Brain proteome of adult sacs-mutant versus wild-type zebrafish

Whole brains of adult zebrafish lacking functional sacs were compared with wild-type brains by label-free mass spectrometry. Sacsin is a very large chaperone-related protein, and its loss in humans causes autosomal recessive spastic ataxia of Charlevoix-Saguenay (ARSACS), which combines cerebellar ataxia, spasticity and neuropathy. The mutant fish show cognitive, social and emotional behavioural deficits with age.

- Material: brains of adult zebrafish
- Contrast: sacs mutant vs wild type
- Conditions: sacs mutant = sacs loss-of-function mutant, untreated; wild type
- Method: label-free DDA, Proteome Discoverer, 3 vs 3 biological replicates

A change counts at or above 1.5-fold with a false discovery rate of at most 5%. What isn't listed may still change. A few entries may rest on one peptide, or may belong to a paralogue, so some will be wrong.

Of 773 proteins compared, 1 was higher and none lower in “sacs mutant” than in “wild type”.

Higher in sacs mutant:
- Fucose mutarotase (fuom) [Q7ZZ03]; 25×

Fucose mutarotase, which interconverts the anomers of free L-fucose, is the one protein flagged as differing, and it rises sharply in the mutants. It has no known functional link to sacsin, so the change could reflect the genetic background carried along with the mutant allele instead of sacsin loss itself. With fewer than a thousand proteins quantified, many lower-abundance proteins were not detected.